## MFAP4 – Microfibril-associated glycoprotein 4, Homo sapiens

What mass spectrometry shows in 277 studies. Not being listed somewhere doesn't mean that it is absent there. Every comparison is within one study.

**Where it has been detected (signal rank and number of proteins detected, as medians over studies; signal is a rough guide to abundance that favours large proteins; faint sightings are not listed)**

• thoracic aorta — #40 of 6800 (1 study)
• infrarenal aorta — #37 of 2300 (1 study)
• mature scar — #39 of 1400 (1 study)
• carotid artery — #46 of 1200 (2 studies, 26 to 65)
• gastric tumor stroma — #83 of 1500 (1 study)
• femoral artery — #150 of 3600 (1 study)
• mitral valve — #140 of 3000 (1 study)
• bile duct — #140 of 2800 (2 studies, 18 to 260)
• lung alveoli — #140 of 1700 (1 study)
• temporal artery — #230 of 4200 (1 study)
• aortic valve — #220 of 3800 (1 study)
• abdominal aorta — #87 of 600 (1 study)
• mammary gland — #120 of 950 (1 study)
• occipital artery — #260 of 4200 (1 study)
• skin — #190 of 1900 (12 studies, middle half 100 to 1000)
• paraganglioma — #280 of 3500 (1 study)
• gastric tumor tissue immune cells — #190 of 1600 (1 study)
• dermis — #220 of 1800 (2 studies, 99 to 330)
• meninges — #290 of 3100 (1 study)
• nasal mucosa — #160 of 860 (1 study)
• uterosacral ligament — #160 of 870 (1 study)
• left atrium — #400 of 5300 (1 study)
• nucleus pulposus — #60 of 120 (1 study)
• muscle-tendon tissue — #320 of 3000 (1 study)
• breast — #380 of 3900 (4 studies, 140 to 1300)
• subcutaneous adipose tissue — #350 of 3100 (4 studies, 310 to 950)
• intracranial artery — #130 of 420 (1 study)
• amniotic fluid — #260 of 1800 (1 study)
• metastatic pancreatic ductal adenocarcinoma tumor — #530 of 7000 (1 study)
• adrenal medulla — #340 of 2400 (1 study)
• pancreatic tumor — #490 of 5100 (4 studies, 190 to 680)
• annulus fibrosus — #69 of 100 (1 study)
• fibroblastic foci — #320 of 2000 (2 studies, 130 to 500)
• aqueous humor — #200 of 740 (6 studies, 180 to 240)
• thyroid — #340 of 1900 (2 studies, 220 to 460)
• carotid atherosclerotic plaque — #430 of 3000 (2 studies, 150 to 720)
• colorectal tumor — #630 of 6100 (3 studies, 380 to 1900)
• ovary — #390 of 2300 (1 study)
• urinary bladder — #570 of 4600 (1 study)
• coronary artery — #250 of 880 (1 study)
• lung fibroblasts on scaffold — #170 of 390 (1 study)
• melanoma — #660 of 6100 (2 studies, 220 to 1100)
• lung — #470 of 3100 (9 studies, middle half 220 to 620)
• medulla-derived Silk-Ovarioids — #210 of 580 (1 study)
• thyroid gland — #570 of 4100 (2 studies, 490 to 650)
• right atrial appendage — #590 of 3900 (1 study)
• cerebrospinal fluid — #260 of 750 (21 studies, middle half 220 to 360)
• umbilical artery — #210 of 500 (1 study)
• testis — #440 of 2000 (1 study)
• pancreatic stroma — #460 of 2000 (1 study)
• cortex-derived Silk-Ovarioids — #250 of 580 (1 study)
• adrenal gland — #900 of 6900 (2 studies, 510 to 1300)
• semen — #470 of 1800 (1 study)
• myocardium — #610 of 2800 (1 study)
• rectal cancer — #730 of 4000 (1 study)
• retinal pigment epithelium — #990 of 7100 (1 study)
• alveolar type 2 epithelial cells — #600 of 2600 (1 study)
• visceral adipose tissue — #580 of 2300 (3 studies, 340 to 660)
• lung tumor — #850 of 4700 (5 studies, 770 to 4600)
• outer annulus fibrosus — #480 of 1500 (1 study)
• pancreatic neuroendocrine neoplasm — #1100 of 7000 (1 study)
• lens capsule — #340 of 680 (2 studies, 240 to 450)
• colon — #870 of 4400 (4 studies, 730 to 2100)
• interventricular septum — #1000 of 5400 (1 study)
• lymph node — #650 of 2000 (1 study)
• left ventricle myocardium — #760 of 2700 (2 studies, 720 to 800)
• sural nerve — #440 of 920 (1 study)
• olfactory mucosa — #840 of 3300 (1 study)
• dermal interstitial fluid — #540 of 1300 (1 study)
• surgical drain fluid — #640 of 1700 (1 study)
• urine — #750 of 2000 (3 studies, 540 to 1100)
• esophagus — #1300 of 5800 (3 studies, 910 to 1800)
• blood plasma — #520 of 840 (3 studies, 360 to 580)
• liver metastasis — #1500 of 7000 (1 study)
• intervertebral disc — #670 of 1400 (1 study)
• meningioma — #590 of 1100 (1 study)
• head and neck squamous cell carcinoma tumor — #1700 of 9200 (1 study)
• right ventricle myocardium — #950 of 2600 (1 study)
• dermal fibroblasts — #1400 of 5900 (3 studies, 540 to 5100)
• heart — #1200 of 4300 (2 studies, 860 to 1600)
• pancreatic tumor stroma — #850 of 1900 (1 study)
• left ventricle — #1400 of 5000 (5 studies, 820 to 3300)
• trigeminal ganglion — #940 of 2300 (1 study)
• cultured adipocytes — #1500 of 6000 (1 study)
• choroid plexus organoids — #1600 of 6300 (1 study)
• skeletal muscle — #1000 of 2400 (11 studies, middle half 670 to 1500)
• prostate — #1100 of 2500 (4 studies, 93 to 1800)
• skull — #1200 of 3300 (1 study)
• right atrium — #1600 of 5200 (2 studies, 560 to 2700)
• breast tumor — #1200 of 2900 (5 studies, 140 to 2700)
• pancreas — #1500 of 4400 (4 studies, 1400 to 2300)
• type 2 skeletal muscle fibers — #1000 of 1900 (1 study)
• type 1 skeletal muscle fibers — #1000 of 1900 (1 study)
• exocrine pancreas parenchyma — #1200 of 2500 (1 study)
• kidney tubulointerstitium — #2100 of 6800 (1 study)
• kidney — #1400 of 3200 (3 studies, 1200 to 1700)
• heart left ventricle — #1900 of 5500 (3 studies, 1200 to 3400)
• lung airway cells — #1000 of 1500 (1 study)
• enteroids — #2100 of 6300 (1 study)
• sperm — #2000 of 5300 (2 studies, 1200 to 2900)
• colon submucosa/wall — #1600 of 3000 (1 study)
• cardiac organoids — #2300 of 6600 (1 study)
• thrombus — #1400 of 2300 (1 study)
• liver — #2100 of 4800 (12 studies, middle half 1100 to 2800)
• sonicate fluid — #1600 of 2700 (1 study)
• COR-L24 cells — #2800 of 8500 (1 study)
• medulloblastoma — #2900 of 8200 (1 study)
• medulloblastoma tumor — #2900 of 8300 (1 study)
• lentoid bodies — #3000 of 8700 (1 study)
• Ewing sarcoma xenograft tumors (Homo sapiens with Mus musculus) — #2400 of 5600 (1 study)
• craniopharyngioma — #2000 of 3600 (1 study)
• T-ALL cells — #3000 of 7500 (1 study)
• colon organoids — #3100 of 7500 (1 study)
• SK-N-SH cells — #2100 of 3300 (1 study)
• skin fibroblasts — #2400 of 4300 (2 studies, 1800 to 3000)
• jejunal mucosa — #3000 of 6400 (1 study)
• synovial membrane — #3200 of 7000 (1 study)
• ileum — #2300 of 3500 (1 study)
• cerebral cortex — #3000 of 5600 (1 study)
• oral squamous cell carcinoma — #2800 of 4600 (1 study)
• transplanted colon organoids — #2800 of 4700 (1 study)
• bronchoalveolar lavage fluid — #2800 of 4600 (1 study)
• peripheral blood AML blasts — #3200 of 5500 (1 study)
• kidney cortex — #3700 of 6200 (1 study)
• SH-SY5Y cells — #4400 of 8500 (2 studies, 2300 to 6500)
• iPSC-derived retinal pigment epithelium — #4300 of 7600 (1 study)
• tumor — #4100 of 6200 (1 study)
• NCI-H660 cells — #5100 of 9500 (1 study)
• peripheral blood leukemia cells — #4000 of 5800 (1 study)
• cerebral organoids — #4200 of 6100 (1 study)
• ovarian tumor — #4800 of 7700 (2 studies, 3400 to 6100)
• Merkel cell carcinoma xenograft tumor (Homo sapiens with Mus musculus) — #6700 of 11000 (1 study)

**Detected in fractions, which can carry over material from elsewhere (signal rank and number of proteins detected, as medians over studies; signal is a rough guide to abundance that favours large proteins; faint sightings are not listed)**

• aorta, anion exchange late peak — #5 of 1200 (1 study)
• aorta, whole extract — #7 of 1200 (1 study)
• aorta, anion exchange early peak — #8 of 1200 (1 study)
• aorta, heparin cation exchange peak — #24 of 1900 (1 study)
• lung, insoluble fraction — #42 of 1400 (1 study)
• cerebrospinal fluid, extracellular vesicles — #42 of 1300 (1 study)
• lung scaffold, decellularized extracellular matrix — #30 of 480 (1 study)
• palmar fascia, decellularized extracellular matrix — #48 of 430 (1 study)
• lung, extracellular matrix — #43 of 320 (1 study)
• dental pulp stem cells, culture medium — #130 of 2300 (1 study)
• adipocytes, culture medium — #110 of 1600 (1 study)
• lung, soluble fraction — #130 of 2300 (1 study)
• lung, extracellular vesicles — #130 of 1800 (1 study)
• LN-18 cells, culture medium — #70 of 510 (1 study)
• skin, soluble ECM extract — #86 of 700 (1 study)
• cerebral cortex, microvessels — #290 of 6100 (1 study)
• adipose-derived mesenchymal stromal cells, culture medium — #120 of 860 (3 studies, 100 to 260)
• atherosclerotic plaque, culture medium — #100 of 470 (1 study)
• adipose-derived stem cells, culture medium — #140 of 700 (1 study)
• bone marrow mesenchymal stromal cells, culture medium — #230 of 1900 (1 study)
• stem cells from human exfoliated deciduous teeth, culture medium — #270 of 2100 (1 study)
• fibroblasts, culture medium — #180 of 620 (1 study)
• aortic valve, core matrisome extract — #220 of 740 (1 study)
• ascites, extracellular vesicles — #470 of 2900 (1 study)
• skin, amyloid fibril extract — #390 of 1900 (1 study)
• NCI-H358 cells in decellularized lung scaffold, extracellular matrix extract (Homo sapiens with Rattus norvegicus) — #490 of 3000 (1 study)
• NGP cells, plasma membrane — #680 of 5500 (1 study)
• mesenchymal stromal cells, extracellular vesicles — #430 of 2200 (1 study)
• skin, cellular extract — #370 of 1500 (1 study)
• breast fibroblasts, extracellular vesicles — #430 of 1900 (1 study)
• dermal fibroblasts, culture medium — #410 of 1500 (2 studies, 100 to 720)
• MIHA cells, extracellular vesicles — #520 of 1800 (1 study)
• glioblastoma cells, culture medium — #680 of 2400 (1 study)
• neuroblastoma xenograft, plasma membrane — #1000 of 4500 (1 study)
• iPSC-derived astrocytes, culture medium — #920 of 3100 (1 study)
• NB-EBC1 cells, plasma membrane — #1500 of 5000 (1 study)

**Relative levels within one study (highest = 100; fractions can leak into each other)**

• MOLT-3 cells 100, P12-ICHIKAWA cells 93, PEER cells 33, ALL-PO cells 21, down to SUP-B15 cells 7
• COR-L24 cells 100
• white adipose tissue 100, stromal vascular fraction 22, adipocytes 22
• gastric tumor stroma 100, gastric tumor tissue immune cells 29, gastric tumor tissue 1

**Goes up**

• human ASC/TERT1 adipose-derived mesenchymal stem cells carrying an empty vector; osteogenic induction for 14 days vs growth medium (day 0), mock control cells: 2.2x (n=3)
• human ASC/TERT1 adipose-derived mesenchymal stem cells carrying a control shRNA vector; osteogenic induction for 14 days vs growth medium (day 0), control shRNA cells: 2.8x (n=3)
• differentiated epithelial cells of human colon organoids grown in vitro vs stem cells of human colon organoids grown in vitro; differentiated cells vs stem cells: 2x (n=3)
• esophageal biopsies from humans; Barrett's esophagus vs normal esophagus: 3.9x (n=5)
• human EW-22 Ewing sarcoma cells with doxycycline-inducible EWSR1-FLI1 shRNA; doxycycline-induced EWSR1-FLI1 knockdown vs untreated: 1.6x (n=3)
• left ventricular myocardium of adult women; non-peripartum cardiomyopathy vs healthy donors: 2.2x (n=4)
• human Huh7 hepatoma cells; 10 mM FAC with copper vs 10 mM FAC alone: 2.1x (n=4)
• NP-40-soluble fraction of human IMR90 lung fibroblasts; replicative senescent vs proliferative: 2.1x (n=4)
• proliferative early-passage human IMR90 lung fibroblasts; serum starvation (0.01% FBS, 1 day) vs complete medium: 4.8x (n=3)
• H9 human embryonic stem cells differentiating into induced neurons by NGN2 induction; day 1 vs day 0 of neuronal differentiation: 10x (n=2)
• H9 human embryonic stem cells differentiating into induced neurons by NGN2 induction; day 2 vs day 0 of neuronal differentiation: 6.1x (n=2)
• H9 human embryonic stem cells differentiating into induced neurons by NGN2 induction; day 4 vs day 0 of neuronal differentiation: 4.7x (n=2)
• H9 human embryonic stem cells differentiating into induced neurons by NGN2 induction; day 6 vs day 0 of neuronal differentiation: 7.4x (n=2); this study has 3 more such comparisons
• human iPSC-derived cardiomyocytes; day 60 vs day 5 of maturation, wild type: 75x (n=3)
• human iPSC-derived cardiomyocytes; day 60 vs day 5 of maturation, cTnC D65A mutant: 120x (n=3)
• left ventricular myocardium of human hearts; HFrEF without right ventricular dysfunction vs non-failing donor hearts: 3.2x (n=10)
• left ventricular myocardium of human hearts; HFrEF with right ventricular dysfunction vs non-failing donor hearts: 3.9x (n=10)
• formalin-fixed paraffin-embedded liver tissue from patients with hepatocellular carcinoma; lymphocyte-rich hepatocellular carcinoma vs adjacent normal tissue: 2.1x (n=13)
• formalin-fixed paraffin-embedded pancreas tissue from people; acinar cell carcinoma vs normal: 2.4x (n=9)
• formalin-fixed paraffin-embedded pancreas tissue from people; pancreatic ductal adenocarcinoma vs normal: 2x (n=9)
• right ventricular myocardium of human hearts; HFrEF with right ventricular dysfunction vs non-failing donor hearts: 4.8x (n=10)
• in vitro differentiated human SGBS adipocytes; 10 µM TBBPA vs DMSO (8 days): 1.6x (n=4)
• human SH-SY5Y neuroblastoma cells; FT671 vs DMSO, undifferentiated: quantified only in Undiff FT671 (n=3)
• 3D aggregates of human embryonic stem cell-derived cardiomyocytes (H9 line), 60 days old; sham-irradiated cultures at 7 days vs 1 day: 3.1x (n=5)

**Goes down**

• adrenal gland tissue from children; adrenocortical tumour vs normal adrenal tissue: 7.7x (n=32)
• extracellular vesicles isolated from human amniotic fluid; term vs second trimester gestation: 6x (n=6)
• concentrated conditioned medium of human bone marrow-derived multipotent stromal cells cultured in serum-free medium; CHIR99021 vs untreated: 3.1x (n=4)
• concentrated conditioned medium of human bone marrow-derived multipotent stromal cells cultured in serum-free medium; CHIR99021 plus IFN-gamma vs untreated: 3.1x (n=4)
• surgically resected breast tissue from patients with triple-negative breast cancer; triple-negative breast tumor vs matched adjacent non-tumor tissue: 2.8x (n=9)
• human carotid artery tissue; complicated lesion vs atheromatous plaque: 7.9x (n=5)
• human carotid artery tissue; complicated lesion vs atheromatous plaque: quantified only in Atheroma (n=5)
• brain microvessels isolated from post-mortem human cortex; development group (neonates and infants) vs children and adults: 9.2x (n=10)
• cerebrospinal fluid from human patients; subarachnoid hemorrhage vs control: 2.6x (n=4)
• colon tissue from colorectal cancer patients; colorectal cancer tumor vs adjacent normal tissue: 1.5x (n=45)
• human induced pluripotent stem cells 201B7 vs human dermal fibroblasts HDF1388 in culture; iPSC 201B7 vs parental dermal fibroblasts: quantified only in Fibroblasts (n=3)
• infrarenal abdominal aorta tissue from human adults; aneurysm tissue without thrombus vs control aorta: 24x (n=5)
• human enteroid-derived intestinal epithelial cell monolayers vs human 3D intestinal enteroids; 2D monolayer vs 3D enteroid, both in organoid growth medium: quantified only in 3D OGM (n=3)
• liver tissue from patients with hepatocellular carcinoma; hepatocellular carcinoma tumor vs adjacent non-tumor tissue: 2x (n=124)
• fresh-frozen tumour tissue from patients with liver or bile duct cancers; hepatocellular carcinoma vs intrahepatic cholangiocarcinoma on normal liver: 4.3x (n=6)
• RIPA-insoluble protein fraction of human liver tissue; severe alcohol-related hepatitis vs alcohol-related cirrhosis: 11x (n=11)
• early-stage non-small cell lung cancer tumours; squamous cell carcinoma vs adenocarcinoma: 1.5x (n=32)
• early-stage non-small cell lung cancer tumours; large cell carcinoma vs adenocarcinoma: 2x (n=22)
• primary non-small cell lung tumours from patients; squamous cell carcinoma vs adenocarcinoma: 6.8x (n=24)
• mitochondria isolated from COX4I1-knockout human MOLM-13 leukemia cells; wild-type COX4I1 cDNA vs empty vector: 1.4x (n=3)
• human induced pluripotent stem cell-derived retinal pigment epithelium monolayers; 12 h after enzymatic dissociation vs undissociated monolayer: 2.7x (n=3)
• human induced pluripotent stem cell-derived retinal pigment epithelium monolayers; 48 h after enzymatic dissociation vs undissociated monolayer: 2.6x (n=3)
• in vitro differentiated human SGBS adipocytes; rosiglitazone vs DMSO (4 days): 1.9x (n=4)
• in vitro differentiated human SGBS adipocytes; rosiglitazone vs DMSO (8 days): 2.4x (n=3)
• in vitro differentiated human SGBS adipocytes; 10 µM TCBPS vs DMSO (8 days): 2.1x (n=4)
• human SK-ES-1 Ewing sarcoma cells with doxycycline-inducible EWSR1-FLI1 shRNA; doxycycline-induced EWSR1-FLI1 knockdown vs untreated: 1.9x (n=3)
• skin biopsies of human volunteers and psoriasis patients; psoriatic lesional skin vs healthy skin: 10x (n=5)
• full-thickness skin biopsies from leg wounds of healthy older adults; 7 days after wounding vs 1 day after wounding: 1.7x (n=14)
• sonicate fluid from arthroplasty components removed at revision surgery from people; periprosthetic joint infection vs non-infectious arthroplasty failure: 1.6x (n=24)
• culture supernatant of human THP-1 cells; TNF plus cycloheximide (24 h) vs before treatment: 4.9x (n=4)

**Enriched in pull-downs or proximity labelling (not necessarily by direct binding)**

• immunoprecipitates from cultured human cells carrying a control Renilla sgRNA; DHX15 pull-down vs control IgG: 5.5x (n=3)
• anti-IGF2BP3 or control IgG immunoprecipitates from human HCT116 cells; anti-IGF2BP3 pull-down vs control IgG, DMSO vehicle: quantified only in IGF2BP3 DMSO (n=3)
• anti-IGF2BP3 or control IgG immunoprecipitates from human HCT116 cells; anti-IGF2BP3 pull-down vs control IgG, tunicamycin: quantified only in IGF2BP3 tunicamycin (n=3)
• anti-IGF2BP3 or control IgG immunoprecipitates from human HCT116 cells; anti-IGF2BP3 pull-down with RNase wash vs control IgG, DMSO vehicle: quantified only in IGF2BP3 DMSO RNase (n=3)
• normal tumor-adjacent lung tissue of non-small cell lung cancer patients; probe-labelled vs no-probe control, in normal tumor-adjacent tissue: 3.6x (n=10)

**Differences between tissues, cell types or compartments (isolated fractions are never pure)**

• guanidine-HCl extracts of thoracic aortic aneurysm tissue from patients; anion exchange late peak vs protein extract: 1.5x higher (n=3)
• Homo sapiens cerebrospinal fluid; extracellular vesicles vs input CSF: 29x higher (n=2, technical repeats)
• laser-capture microdissected formalin-fixed lung tissue from humans; epithelium overlying fibroblastic foci vs IPF alveoli: 4.4x lower (n=11)
• laser-capture microdissected formalin-fixed lung tissue from humans; fibroblastic foci vs IPF alveoli: 4.5x higher (n=12)
• Homo sapiens; tumor cell regions vs cancer-associated fibroblast regions: 99x lower (n=3)
• human heart tissue biopsies from patients undergoing mitral valve surgery; left atrium vs left ventricle: 6.6x higher (n=3)
• laser-microdissected formalin-fixed paraffin-embedded lung sections from people with idiopathic pulmonary fibrosis; blood vessels vs alveoli: 12x higher (n=3)
• serum-free conditioned medium of human MRC5 lung fibroblasts; extracellular vesicle fraction vs soluble factor fraction: 3x lower (n=5)
• Homo sapiens; stroma vs tumor epithelium: 5.1x higher (n=15)
• Homo sapiens skeletal muscle; type II vs type I fibers, before training: 1.8x lower (n=12)
• Homo sapiens; tumor cell compartment vs stroma compartment, primary tumor: quantified only in Primary stroma (n=12)
• Homo sapiens; whole adipose tissue vs stromal vascular fraction: 3.6x higher (n=7)